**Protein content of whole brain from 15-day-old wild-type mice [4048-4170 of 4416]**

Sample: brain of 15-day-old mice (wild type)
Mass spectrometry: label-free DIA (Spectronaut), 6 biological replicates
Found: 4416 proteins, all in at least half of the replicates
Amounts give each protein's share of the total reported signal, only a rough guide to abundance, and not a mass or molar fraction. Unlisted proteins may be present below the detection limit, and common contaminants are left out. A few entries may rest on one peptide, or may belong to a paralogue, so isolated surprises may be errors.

4048. Fto – Alpha-ketoglutarate-dependent dioxygenase FTO [1.6 ppm]
4049. Mib2 – E3 ubiquitin-protein ligase MIB2 [1.6 ppm]
4050. Tspan6 – Tetraspanin-6 [1.6 ppm, seen in 5 of 6]
4051. Emc3 – ER membrane protein complex subunit 3 [1.6 ppm]
4052. Prph – Peripherin [1.6 ppm]
4053. Aagab – Alpha- and gamma-adaptin-binding protein p34 [1.6 ppm]
4054. Acot10 – Acyl-coenzyme A thioesterase 10, mitochondrial [1.6 ppm]
4055. Emc10 – ER membrane protein complex subunit 10 [1.6 ppm]
4056. Dhrs13 – Dehydrogenase/reductase SDR family member 13 [1.6 ppm, seen in 5 of 6]
4057. Cacnb4 – Voltage-dependent L-type calcium channel subunit beta-4 [1.6 ppm]
4058. Mob1b/Mob1a – MOB kinase activator 1B [1.6 ppm]
4059. Ptbp3 – Polypyrimidine tract-binding protein 3 [1.6 ppm, seen in 5 of 6]
4060. Otud7a – OTU domain-containing protein 7A [1.6 ppm]
4061. Rusf1 – RUS family member 1 [1.6 ppm, seen in 5 of 6]
4062. Mug1 – Murinoglobulin-1 [1.6 ppm]
4063. Cnot3 – CCR4-NOT transcription complex subunit 3 [1.6 ppm, seen in 5 of 6]
4064. Bloc1s4 – Biogenesis of lysosome-related organelles complex 1 subunit 4 [1.6 ppm, seen in 5 of 6]
4065. Ascc2 – Activating signal cointegrator 1 complex subunit 2 [1.6 ppm, seen in 5 of 6]
4066. Atp6v1c2 – V-type proton ATPase subunit C 2 [1.6 ppm]
4067. Hs2st1 – Heparan sulfate 2-O-sulfotransferase 1 [1.6 ppm]
4068. Arfip1 – Arfaptin-1 [1.5 ppm]
4069. Bicd1 – Protein bicaudal D homolog 1 [1.5 ppm, seen in 5 of 6]
4070. Pank2 – Pantothenate kinase 2, mitochondrial [1.5 ppm]
4071. Khdrbs2 – KH domain-containing, RNA-binding, signal transduction-associated protein 2 [1.5 ppm, seen in 5 of 6]
4072. Mrpl15 – Large ribosomal subunit protein uL15m [1.5 ppm]
4073. Rapgefl1 – Rap guanine nucleotide exchange factor-like 1 [1.5 ppm]
4074. Zfpm2 – Zinc finger protein ZFPM2 [1.5 ppm]
4075. Enoph1 – Enolase-phosphatase E1 [1.5 ppm, seen in 5 of 6]
4076. Mib1 – E3 ubiquitin-protein ligase MIB1 [1.5 ppm]
4077. Rab3ip – Rab-3A-interacting protein [1.5 ppm]
4078. Daglb – Diacylglycerol lipase-beta [1.5 ppm, seen in 5 of 6]
4079. Chd5 – Chromodomain-helicase-DNA-binding protein 5 [1.5 ppm]
4080. Camk2g – Calcium/calmodulin-dependent protein kinase type II subunit gamma [1.5 ppm]
4081. Parva – Alpha-parvin [1.5 ppm]
4082. Sumo3 – Small ubiquitin-related modifier 3 [1.5 ppm]
4083. Dpf2 – Zinc finger protein ubi-d4 [1.5 ppm]
4084. Mef2c – Myocyte-specific enhancer factor 2C [1.5 ppm]
4085. Cnot7 – CCR4-NOT transcription complex subunit 7 [1.5 ppm]
4086. Smg9 – Nonsense-mediated mRNA decay factor SMG9 [1.5 ppm]
4087. Sh3glb2 – Endophilin-B2 [1.5 ppm]
4088. Hace1 – E3 ubiquitin-protein ligase HACE1 [1.5 ppm]
4089. Slc25a37 – Mitoferrin-1 [1.5 ppm]
4090. Smpdl3a – Cyclic GMP-AMP phosphodiesterase SMPDL3A [1.5 ppm]
4091. C2cd5 – C2 domain-containing protein 5 [1.5 ppm]
4092. Smyd3 – Histone-lysine N-methyltransferase SMYD3 [1.5 ppm]
4093. Mtmr6 – Phosphatidylinositol-3,5-bisphosphate 3-phosphatase MTMR6 [1.5 ppm]
4094. Sdhaf2 – Succinate dehydrogenase assembly factor 2, mitochondrial [1.5 ppm, seen in 5 of 6]
4095. Tnfrsf21 – Tumor necrosis factor receptor superfamily member 21 [1.5 ppm, seen in 5 of 6]
4096. Sipa1l1 – Signal-induced proliferation-associated 1-like protein 1 [1.5 ppm]
4097. Sympk – Symplekin [1.4 ppm, seen in 4 of 6]
4098. Aars2 – Alanine--tRNA ligase, mitochondrial [1.4 ppm]
4099. Efnb1 – Ephrin-B1 [1.4 ppm]
4100. Trmt5 – tRNA (guanine(37)-N(1))-methyltransferase [1.4 ppm]
4101. Ttyh3 – Protein tweety homolog 3 [1.4 ppm]
4102. Grk3 – G protein-coupled receptor kinase 3 [1.4 ppm]
4103. Mdga2 – MAM domain-containing glycosylphosphatidylinositol anchor protein 2 [1.4 ppm]
4104. Larp4b – La-related protein 4B [1.4 ppm]
4105. Adhfe1 – Hydroxyacid-oxoacid transhydrogenase, mitochondrial [1.4 ppm]
4106. Fmod – Fibromodulin [1.4 ppm, seen in 5 of 6]
4107. Agrn – Agrin [1.4 ppm]
4108. Fibp – Acidic fibroblast growth factor intracellular-binding protein [1.4 ppm]
4109. Tpm1 – Tropomyosin alpha-1 chain [1.4 ppm]
4110. Cluh – Clustered mitochondria protein homolog [1.4 ppm]
4111. Q8WUR0 – Protein C19orf12 homolog [1.4 ppm]
4112. Pikfyve – 1-phosphatidylinositol 3-phosphate 5-kinase [1.4 ppm, seen in 5 of 6]
4113. Faim2 – Protein lifeguard 2 [1.4 ppm]
4114. Crppa – D-ribitol-5-phosphate cytidylyltransferase [1.4 ppm]
4115. Fbxo6 – F-box only protein 6 [1.4 ppm]
4116. Slain2 – SLAIN motif-containing protein 2 [1.4 ppm, seen in 5 of 6]
4117. Arnt2 – Aryl hydrocarbon receptor nuclear translocator 2 [1.4 ppm]
4118. Stk4 – Serine/threonine-protein kinase 4 [1.4 ppm]
4119. Ints6l – Integrator complex subunit 6-like [1.3 ppm]
4120. Hras – GTPase HRas [1.3 ppm]
4121. Hars2 – Histidine--tRNA ligase, mitochondrial [1.3 ppm]
4122. Raf1 – RAF proto-oncogene serine/threonine-protein kinase [1.3 ppm]
4123. Ric8b – Chaperone Ric-8B [1.3 ppm]
4124. mt-Co3 – Cytochrome c oxidase subunit 3 [1.3 ppm]
4125. Ralyl – RNA-binding Raly-like protein [1.3 ppm]
4126. Cdc42se1 – CDC42 small effector protein 1 [1.3 ppm]
4127. Carmil3 – Capping protein, Arp2/3 and myosin-I linker protein 3 [1.3 ppm]
4128. Add3 – Gamma-adducin [1.3 ppm, seen in 5 of 6]
4129. Cbx6 – Chromobox protein homolog 6 [1.3 ppm]
4130. Eif4g3 – Eukaryotic translation initiation factor 4 gamma 3 [1.3 ppm]
4131. Lrrtm3 – Leucine-rich repeat transmembrane neuronal protein 3 [1.3 ppm]
4132. Sfr1 – Swi5-dependent recombination DNA repair protein 1 homolog [1.3 ppm]
4133. Bcl11b – B-cell lymphoma/leukemia 11B [1.3 ppm, seen in 4 of 6]
4134. Unc5c – Netrin receptor UNC5C [1.3 ppm, seen in 5 of 6]
4135. Cmc2 – COX assembly mitochondrial protein 2 homolog [1.3 ppm]
4136. Xpo5 – Exportin-5 [1.3 ppm]
4137. Fkbp5 – Peptidyl-prolyl cis-trans isomerase FKBP5 [1.3 ppm]
4138. Polr2j – DNA-directed RNA polymerase II subunit RPB11 [1.3 ppm, seen in 5 of 6]
4139. Nicol1 – NELL2-interacting cell ontogeny regulator 1 [1.3 ppm]
4140. Eml2 – Echinoderm microtubule-associated protein-like 2 [1.3 ppm]
4141. Acmsd – 2-amino-3-carboxymuconate-6-semialdehyde decarboxylase [1.2 ppm]
4142. Mmgt1 – ER membrane protein complex subunit 5 [1.2 ppm]
4143. Slc1a1 – Excitatory amino acid transporter 3 [1.2 ppm]
4144. Lima1 – LIM domain and actin-binding protein 1 [1.2 ppm]
4145. Ctps2 – CTP synthase 2 [1.2 ppm, seen in 4 of 6]
4146. Rpa3 – Replication protein A 14 kDa subunit [1.2 ppm]
4147. P06330 – Ig heavy chain V region AC38 205.12 [1.2 ppm]
4148. Rbms3/Rbms1 – RNA-binding motif, single-stranded-interacting protein 3 [1.2 ppm, seen in 4 of 6]
4149. Tfip11 – Tuftelin-interacting protein 11 [1.2 ppm]
4150. Ptpn1 – Tyrosine-protein phosphatase non-receptor type 1 [1.2 ppm, seen in 5 of 6]
4151. Synj2bp – Synaptojanin-2-binding protein [1.2 ppm]
4152. Taok3 – Serine/threonine-protein kinase TAO3 [1.2 ppm]
4153. Asap2 – Arf-GAP with SH3 domain, ANK repeat and PH domain-containing protein 2 [1.2 ppm]
4154. Synm – Synemin [1.2 ppm]
4155. Col4a4 – Collagen alpha-4(IV) chain [1.2 ppm]
4156. Apc – Adenomatous polyposis coli protein [1.2 ppm]
4157. Slmap – Sarcolemmal membrane-associated protein [1.2 ppm, seen in 5 of 6]
4158. Crhr1 – Corticotropin-releasing factor receptor 1 [1.2 ppm, seen in 4 of 6]
4159. Cdc26 – Anaphase-promoting complex subunit CDC26 [1.2 ppm]
4160. Carmil1 – F-actin-uncapping protein LRRC16A [1.2 ppm]
4161. Bin2 – Bridging integrator 2 [1.2 ppm]
4162. Mrps31 – Small ribosomal subunit protein mS31 [1.2 ppm]
4163. Ctsc – Dipeptidyl peptidase 1 [1.1 ppm]
4164. Sdhaf1 – Succinate dehydrogenase assembly factor 1, mitochondrial [1.1 ppm, seen in 5 of 6]
4165. Fam110b – Protein FAM110B [1.1 ppm]
4166. Opa1 – Dynamin-like GTPase OPA1, mitochondrial [1.1 ppm]
4167. Nt5c3a – Cytosolic 5'-nucleotidase 3A [1.1 ppm]
4168. Pde10a – cAMP and cAMP-inhibited cGMP 3',5'-cyclic phosphodiesterase 10A [1.1 ppm]
4169. Nhlrc2 – NHL repeat-containing protein 2 [1.1 ppm, seen in 3 of 6]
4170. Ankrd49 – Ankyrin repeat domain-containing protein 49 [1.1 ppm]